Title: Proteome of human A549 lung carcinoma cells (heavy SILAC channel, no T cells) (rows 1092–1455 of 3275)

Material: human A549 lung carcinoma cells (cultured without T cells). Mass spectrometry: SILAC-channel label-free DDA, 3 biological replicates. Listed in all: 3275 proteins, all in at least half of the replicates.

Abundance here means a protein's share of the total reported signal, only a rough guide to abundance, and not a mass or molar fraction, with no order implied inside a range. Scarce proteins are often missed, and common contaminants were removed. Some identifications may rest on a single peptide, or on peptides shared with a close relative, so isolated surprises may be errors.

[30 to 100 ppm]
Gene name,Protein name
AASDHPPT,L-aminoadipate-semialdehyde dehydrogenase-phosphopantetheinyl transferase
ABCC2,ATP-binding cassette sub-family C member 2
ABCF1,ATP-binding cassette sub-family F member 1
ABCF2,ATP-binding cassette sub-family F member 2
ACADM,"Medium-chain specific acyl-CoA dehydrogenase, mitochondrial"
ACADSB,"Short/branched chain specific acyl-CoA dehydrogenase, mitochondrial"
ACBD3,Golgi resident protein GCP60
ACO1,Cytoplasmic aconitate hydratase
ACOT1/ACOT2,Acyl-coenzyme A thioesterase 1
ACOT13,Acyl-coenzyme A thioesterase 13
ACOX1,Peroxisomal acyl-coenzyme A oxidase 1
ACP1,Low molecular weight phosphotyrosine protein phosphatase
ADAM10,Disintegrin and metalloproteinase domain-containing protein 10
ADSS2,Adenylosuccinate synthetase isozyme 2
AFDN,Afadin
AFG3L2,Mitochondrial inner membrane m-AAA protease component AFG3L2
AGFG1,Arf-GAP domain and FG repeat-containing protein 1
AIMP2,Aminoacyl tRNA synthase complex-interacting multifunctional protein 2
ALDH9A1,4-trimethylaminobutyraldehyde dehydrogenase
ALDOC,Fructose-bisphosphate aldolase C
ANP32E,Acidic leucine-rich nuclear phosphoprotein 32 family member E
AP1B1,AP-1 complex subunit beta-1
AP1G1,AP-1 complex subunit gamma-1
AP2A2,AP-2 complex subunit alpha-2
API5,Apoptosis inhibitor 5
APOBEC3G,DNA dC->dU-editing enzyme APOBEC-3G
ARF5,ADP-ribosylation factor 5
ARHGEF1,Rho guanine nucleotide exchange factor 1
ARID4A,AT-rich interactive domain-containing protein 4A
ARL8A,ADP-ribosylation factor-like protein 8A
ARMH3,Armadillo-like helical domain-containing protein 3
ARPC1B,Actin-related protein 2/3 complex subunit 1B
ARPC3,Actin-related protein 2/3 complex subunit 3
ASAH1,Acid ceramidase
ASS1,Argininosuccinate synthase
ATAD3A,ATPase family AAA domain-containing protein 3A
ATE1,Arginyl-tRNA--protein transferase 1
ATP1B1,Sodium/potassium-transporting ATPase subunit beta-1
ATP6V1A,V-type proton ATPase catalytic subunit A
B2M,Beta-2-microglobulin
BCAT2,"Branched-chain-amino-acid aminotransferase, mitochondrial"
BID,BH3-interacting domain death agonist
BYSL,Bystin
CA12,Carbonic anhydrase 12
CAPG,Macrophage-capping protein
CARHSP1,Calcium-regulated heat-stable protein 1
CARS1,"Cysteine--tRNA ligase, cytoplasmic"
CBR3,Carbonyl reductase [NADPH] 3
CCDC6,Coiled-coil domain-containing protein 6
CD99,CD99 antigen
CDC37,Hsp90 co-chaperone Cdc37
CDC5L,Cell division cycle 5-like protein
CFL2,Cofilin-2
CHCHD4,Mitochondrial intermembrane space import and assembly protein 40
CHD4,Chromodomain-helicase-DNA-binding protein 4
CHTOP,Chromatin target of PRMT1 protein
CIAPIN1,Anamorsin
CLIP1,CAP-Gly domain-containing linker protein 1
CLPTM1,Putative lipid scramblase CLPTM1
CLPX,"ATP-dependent clpX-like chaperone, mitochondrial"
CLUH,Clustered mitochondria protein homolog
CMAS,N-acylneuraminate cytidylyltransferase
CMC1,COX assembly mitochondrial protein homolog
COA3,"Cytochrome c oxidase assembly factor 3 homolog, mitochondrial"
COA6,Cytochrome c oxidase assembly factor 6 homolog
COPS6,COP9 signalosome complex subunit 6
COPZ1,Coatomer subunit zeta-1
COQ9,"Ubiquinone biosynthesis protein COQ9, mitochondrial"
COX6A1,"Cytochrome c oxidase subunit 6A1, mitochondrial"
CPD,Carboxypeptidase D
CPSF6,Cleavage and polyadenylation specificity factor subunit 6
CROCC,Rootletin
CSNK2A1/CSNK2A3,Casein kinase II subunit alpha
CSTF2,Cleavage stimulation factor subunit 2
CTSA,Lysosomal protective protein
CTSC,Dipeptidyl peptidase 1
CYRIB,CYFIP-related Rac1 interactor B
DBNL,Drebrin-like protein
DCTN1,Dynactin subunit 1
DDRGK1,DDRGK domain-containing protein 1
DEK,Protein DEK
DENR,Density-regulated protein
DNAJB1,DnaJ homolog subfamily B member 1
DNAJB11,DnaJ homolog subfamily B member 11
DNAJC11,DnaJ homolog subfamily C member 11
DNAJC7,DnaJ homolog subfamily C member 7
DNAJC8,DnaJ homolog subfamily C member 8
DNM1,Dynamin-1
DNM2,Dynamin-2
DRG1,Developmentally-regulated GTP-binding protein 1
DTYMK,Thymidylate kinase
DYNLL1,"Dynein light chain 1, cytoplasmic"
DYNLL2,"Dynein light chain 2, cytoplasmic"
DYNLRB1,Dynein light chain roadblock-type 1
EFHD2,EF-hand domain-containing protein D2
EIF1AY,"Eukaryotic translation initiation factor 1A, Y-chromosomal"
EIF2AK2,"Interferon-induced, double-stranded RNA-activated protein kinase"
EIF4E,Eukaryotic translation initiation factor 4E
EIF4EBP1,Eukaryotic translation initiation factor 4E-binding protein 1
EIF5,Eukaryotic translation initiation factor 5
EMC1,ER membrane protein complex subunit 1
EPS8L2,Epidermal growth factor receptor kinase substrate 8-like protein 2
ERMP1,Endoplasmic reticulum metallopeptidase 1
FAHD1,"Oxaloacetate tautomerase FAHD1, mitochondrial"
FAM114A1,Protein NOXP20
FAM50A,Protein FAM50A
FAT1,Protocadherin Fat 1
FKBP10,Peptidyl-prolyl cis-trans isomerase FKBP10
FKBP2,Peptidyl-prolyl cis-trans isomerase FKBP2
FLII,Protein flightless-1 homolog
FLOT2,Flotillin-2
FXR1,RNA-binding protein FXR1
GALNT1,Polypeptide N-acetylgalactosaminyltransferase 1
GBE1,"1,4-alpha-glucan-branching enzyme"
GCLM,Glutamate--cysteine ligase regulatory subunit
GDI1,Rab GDP dissociation inhibitor alpha
GFM1,"Elongation factor G, mitochondrial"
GGH,Gamma-glutamyl hydrolase
GGT1/GGT3P/GGT2P,Glutathione hydrolase 1 proenzyme
GLOD4,Glyoxalase domain-containing protein 4
GNAI2,Guanine nucleotide-binding protein G(i) subunit alpha-2
GOLGA3,Golgin subfamily A member 3
GOLGA4,Golgin subfamily A member 4
GPD2,"Glycerol-3-phosphate dehydrogenase, mitochondrial"
GPRC5A,Retinoic acid-induced protein 3
GPT2,Alanine aminotransferase 2
GTPBP4,GTP-binding protein 4
H1-3,Histone H1.3
H1-4,Histone H1.4
H3BN98,40S ribosomal protein S15a
HACD3,Very-long-chain (3R)-3-hydroxyacyl-CoA dehydratase 3
HAGH,"Hydroxyacylglutathione hydrolase, mitochondrial"
HCFC1,Host cell factor 1
HDAC1,Histone deacetylase 1
HEXA,Beta-hexosaminidase subunit alpha
HIBCH,"3-hydroxyisobutyryl-CoA hydrolase, mitochondrial"
HKDC1,Hexokinase HKDC1
HMOX1,Heme oxygenase 1
HMOX2,Heme oxygenase 2
HP1BP3,Heterochromatin protein 1-binding protein 3
HPCAL1/HPCA,Hippocalcin-like protein 1
HSPA4L,Heat shock 70 kDa protein 4L
IDE,Insulin-degrading enzyme
IDH3G,"Isocitrate dehydrogenase [NAD] subunit gamma, mitochondrial"
IGBP1,Immunoglobulin-binding protein 1
IGF2BP3,Insulin-like growth factor 2 mRNA-binding protein 3
IKBIP,Inhibitor of nuclear factor kappa-B kinase-interacting protein
IRF2BP2,Interferon regulatory factor 2-binding protein 2
ISOC2,Isochorismatase domain-containing protein 2
IST1,IST1 homolog
ITGA2,Integrin alpha-2
ITGB6,Integrin beta-6
JPT2,Jupiter microtubule associated homolog 2
KPNA4,Importin subunit alpha-3
LACTB,"Serine beta-lactamase-like protein LACTB, mitochondrial"
LARP1,La-related protein 1
LARP4B,La-related protein 4B
LIMCH1,LIM and calponin homology domains-containing protein 1
LRPAP1,Alpha-2-macroglobulin receptor-associated protein
LRRC47,Leucine-rich repeat-containing protein 47
LUC7L3,Luc7-like protein 3
LXN,Latexin
MACF1,"Microtubule-actin cross-linking factor 1, isoforms 1/2/3/4/5"
MAGED2,Melanoma-associated antigen D2
MAP2K2,Dual specificity mitogen-activated protein kinase kinase 2
MAP7,Ensconsin
MAT2B,Methionine adenosyltransferase 2 subunit beta
MBOAT7,Membrane-bound acylglycerophosphatidylinositol O-acyltransferase MBOAT7
MCFD2,Multiple coagulation factor deficiency protein 2
MCM7,DNA replication licensing factor MCM7
ME1,NADP-dependent malic enzyme
MED13,Mediator of RNA polymerase II transcription subunit 13
MIA2,Melanoma inhibitory activity protein 2
MIX23,Protein MIX23
MRE11,Double-strand break repair protein MRE11
MRPL46,Large ribosomal subunit protein mL46
MRPL53,Large ribosomal subunit protein mL53
MRPS22,Small ribosomal subunit protein mS22
MRPS27,Small ribosomal subunit protein mS27
MSH2,DNA mismatch repair protein Msh2
MSH6,DNA mismatch repair protein Msh6
MT-CO3,Cytochrome c oxidase subunit 3
MT1X,Metallothionein-1X
MTX1,Metaxin-1
MYDGF,Myeloid-derived growth factor
MYG1,MYG1 exonuclease
MYH14,Myosin-14
MYO1B,Unconventional myosin-Ib
MYO1C,Unconventional myosin-Ic
NAA10,N-alpha-acetyltransferase 10
NAA15,"N-alpha-acetyltransferase 15, NatA auxiliary subunit"
NAA50,N-alpha-acetyltransferase 50
NCSTN,Nicastrin
NDUFA10,"NADH dehydrogenase [ubiquinone] 1 alpha subcomplex subunit 10, mitochondrial"
NDUFA12,NADH dehydrogenase [ubiquinone] 1 alpha subcomplex subunit 12
NDUFA7,NADH dehydrogenase [ubiquinone] 1 alpha subcomplex subunit 7
NDUFA9,"NADH dehydrogenase [ubiquinone] 1 alpha subcomplex subunit 9, mitochondrial"
NDUFAF2,NADH dehydrogenase [ubiquinone] 1 alpha subcomplex assembly factor 2
NDUFB11,"NADH dehydrogenase [ubiquinone] 1 beta subcomplex subunit 11, mitochondrial"
NDUFS8,"NADH dehydrogenase [ubiquinone] iron-sulfur protein 8, mitochondrial"
NDUFV2,"NADH dehydrogenase [ubiquinone] flavoprotein 2, mitochondrial"
NENF,Neudesin
NHERF2,Na(+)/H(+) exchange regulatory cofactor NHE-RF2
NIBAN2,Protein Niban 2
NLN,"Neurolysin, mitochondrial"
NMT1,Glycylpeptide N-tetradecanoyltransferase 1
NNMT,Nicotinamide N-methyltransferase
NNT,"NAD(P) transhydrogenase, mitochondrial"
NOMO2/NOMO3,BOS complex subunit NOMO2
NOP16,Nucleolar protein 16
NOP2,28S rRNA (cytosine(4447)-C(5))-methyltransferase
NPTN,Neuroplastin
NUCKS1,Nuclear ubiquitous casein and cyclin-dependent kinase substrate 1
NUFIP2,FMR1-interacting protein NUFIP2
NUP155,Nuclear pore complex protein Nup155
NUP214,Nuclear pore complex protein Nup214
NUP98,Nuclear pore complex protein Nup98-Nup96
OCIAD1,OCIA domain-containing protein 1
OCIAD2,OCIA domain-containing protein 2
OPA1,"Dynamin-like GTPase OPA1, mitochondrial"
OSBP,Oxysterol-binding protein 1
PABPC4,Polyadenylate-binding protein 4
PACSIN2,Protein kinase C and casein kinase substrate in neurons protein 2
PAFAH1B1,Platelet-activating factor acetylhydrolase IB subunit beta
PAFAH1B2,Platelet-activating factor acetylhydrolase IB subunit alpha2
PAWR,PRKC apoptosis WT1 regulator protein
PCBD1,Pterin-4-alpha-carbinolamine dehydratase
PCK2,"Phosphoenolpyruvate carboxykinase [GTP], mitochondrial"
PDLIM7,PDZ and LIM domain protein 7
PFDN1,Prefoldin subunit 1
PFDN2,Prefoldin subunit 2
PFDN6,Prefoldin subunit 6
PFKM,"ATP-dependent 6-phosphofructokinase, muscle type"
PGAM5,"Serine/threonine-protein phosphatase PGAM5, mitochondrial"
PLA2G4A,Cytosolic phospholipase A2
PLOD2,"Procollagen-lysine,2-oxoglutarate 5-dioxygenase 2"
PLS1,Plastin-1
PMM2,Phosphomannomutase 2
PMPCA,Mitochondrial-processing peptidase subunit alpha
PNPT1,"Polyribonucleotide nucleotidyltransferase 1, mitochondrial"
POLR2A,DNA-directed RNA polymerase II subunit RPB1
PPID,Peptidyl-prolyl cis-trans isomerase D
PPIF,"Peptidyl-prolyl cis-trans isomerase F, mitochondrial"
PPIL1,Peptidyl-prolyl cis-trans isomerase-like 1
PPP1CB,Serine/threonine-protein phosphatase PP1-beta catalytic subunit
PPP1R9A,Neurabin-1
PPP2CB,Serine/threonine-protein phosphatase 2A catalytic subunit beta isoform
PRKAR2A,cAMP-dependent protein kinase type II-alpha regulatory subunit
PRPF40A,Pre-mRNA-processing factor 40 homolog A
PRPF6,Pre-mRNA-processing factor 6
PSMA2,Proteasome subunit alpha type-2
PSMD8,26S proteasome non-ATPase regulatory subunit 8
PSPC1,Paraspeckle component 1
PTCD1,"Pentatricopeptide repeat-containing protein 1, mitochondrial"
PYCR1,"Pyrroline-5-carboxylate reductase 1, mitochondrial"
RAB18,Ras-related protein Rab-18
RAB1B,Ras-related protein Rab-1B
RAB21,Ras-related protein Rab-21
RAC2,Ras-related C3 botulinum toxin substrate 2
RALB,Ras-related protein Ral-B
RAP1B/RAP1BL,Ras-related protein Rap-1b
RNPS1,RNA-binding protein with serine-rich domain 1
RPA2,Replication protein A 32 kDa subunit
RPL18A,Large ribosomal subunit protein eL20
RPS24,Small ribosomal subunit protein eS24
RPS27L,Ribosomal protein eS27-like
RRP12,RRP12-like protein
RSL1D1,Ribosomal L1 domain-containing protein 1
RTN3,Reticulon-3
RUFY1,RUN and FYVE domain-containing protein 1
SAMM50,Sorting and assembly machinery component 50 homolog
SAR1A,Small COPII coat GTPase SAR1A
SART1,U4/U6.U5 tri-snRNP-associated protein 1
SBDS,Ribosome maturation protein SBDS
SCAMP1,Secretory carrier-associated membrane protein 1
SCARB2,Lysosome membrane protein 2
SCFD1,Sec1 family domain-containing protein 1
SCRIB,Protein scribble homolog
SEC16A,Protein transport protein Sec16A
SEC22B,Vesicle-trafficking protein SEC22b
SEC24C,Protein transport protein Sec24C
SEC61B,Protein transport protein Sec61 subunit beta
SEC62,Translocation protein SEC62
SEPHS1,"Selenide, water dikinase 1"
SERPINE2,Glia-derived nexin
SF3A2,Splicing factor 3A subunit 2
SF3B5,Splicing factor 3B subunit 5
SGTA,Small glutamine-rich tetratricopeptide repeat-containing protein alpha
SH3BGRL,Adapter SH3BGRL
SH3KBP1,SH3 domain-containing kinase-binding protein 1
SHTN1,Shootin-1
SLC25A1,"Tricarboxylate transport protein, mitochondrial"
SLC25A12,"Electrogenic aspartate/glutamate antiporter SLC25A12, mitochondrial"
SLC25A13,"Electrogenic aspartate/glutamate antiporter SLC25A13, mitochondrial"
SLC2A1,"Solute carrier family 2, facilitated glucose transporter member 1"
SLC30A1,Proton-coupled zinc antiporter SLC30A1
SLC39A7,Zinc transporter SLC39A7
SMAP,Small acidic protein
SMARCC2,SWI/SNF complex subunit SMARCC2
SMC3,Structural maintenance of chromosomes protein 3
SMS,Spermine synthase
SMU1,WD40 repeat-containing protein SMU1
SNRPA1,U2 small nuclear ribonucleoprotein A'
SNRPB/SNRPN,Small nuclear ribonucleoprotein-associated proteins B and B'
SNRPB2,U2 small nuclear ribonucleoprotein B''
SNRPE,Small nuclear ribonucleoprotein E
SNRPF,Small nuclear ribonucleoprotein F
SNX3,Sorting nexin-3
SPAG9,C-Jun-amino-terminal kinase-interacting protein 4
SPCS1,Signal peptidase complex subunit 1
SRP54,Signal recognition particle subunit SRP54
SRP9,Signal recognition particle 9 kDa protein
SRPRB,Signal recognition particle receptor subunit beta
SSR4,Translocon-associated protein subunit delta
STAU1,Double-stranded RNA-binding protein Staufen homolog 1
STIM1,Stromal interaction molecule 1
STT3B,Dolichyl-diphosphooligosaccharide--protein glycosyltransferase subunit STT3B
SUGT1,Protein SGT1 homolog
SUMF2,Inactive C-alpha-formylglycine-generating enzyme 2
SYNJ2BP,Synaptojanin-2-binding protein
SYNPO,Synaptopodin
TACC2,Transforming acidic coiled-coil-containing protein 2
TBL2,Transducin beta-like protein 2
TCERG1,Transcription elongation regulator 1
TECR,Very-long-chain enoyl-CoA reductase
TES,Testin
TGOLN2,Trans-Golgi network integral membrane protein 2
THUMPD1,THUMP domain-containing protein 1
TIAL1,Nucleolysin TIAR
TIMM10,Mitochondrial import inner membrane translocase subunit Tim10
TIMM44,Mitochondrial import inner membrane translocase subunit TIM44
TM9SF2,Transmembrane 9 superfamily member 2
TMED3,Transmembrane emp24 domain-containing protein 3
TMED4,Transmembrane emp24 domain-containing protein 4
TMED7,Transmembrane emp24 domain-containing protein 7
TMEM205,Transmembrane protein 205
TMEM43,Transmembrane protein 43
TMX3,Protein disulfide-isomerase TMX3
TNFAIP2,Tumor necrosis factor alpha-induced protein 2
TNS3,Tensin-3
TRIM25,E3 ubiquitin/ISG15 ligase TRIM25
TRMT112,Multifunctional methyltransferase subunit TRM112-like protein
TUBA1A,Tubulin alpha-1A chain
TUBB2A,Tubulin beta-2A chain
TWF2,Twinfilin-2
TXN2,"Thioredoxin, mitochondrial"
TXNDC12,Thioredoxin domain-containing protein 12
U2SURP,U2 snRNP-associated SURP motif-containing protein
UBE2D3,Ubiquitin-conjugating enzyme E2 D3
UBE2G2,Ubiquitin-conjugating enzyme E2 G2
UCHL3,Ubiquitin carboxyl-terminal hydrolase isozyme L3
UPF1,Regulator of nonsense transcripts 1
UQCRQ,Cytochrome b-c1 complex subunit 8
USP9X,Ubiquitin carboxyl-terminal hydrolase 9X
UTP18,U3 small nucleolar RNA-associated protein 18 homolog
UTP23,rRNA-processing protein UTP23 homolog
VAMP3,Vesicle-associated membrane protein 3
VPS26A,Vacuolar protein sorting-associated protein 26A
VPS29,Vacuolar protein sorting-associated protein 29
YARS1,"Tyrosine--tRNA ligase, cytoplasmic"
ZC3H15,Zinc finger CCCH domain-containing protein 15
ZC3H4,Zinc finger CCCH domain-containing protein 4
ZFR,Zinc finger RNA-binding protein
ZNF207,BUB3-interacting and GLEBS motif-containing protein ZNF207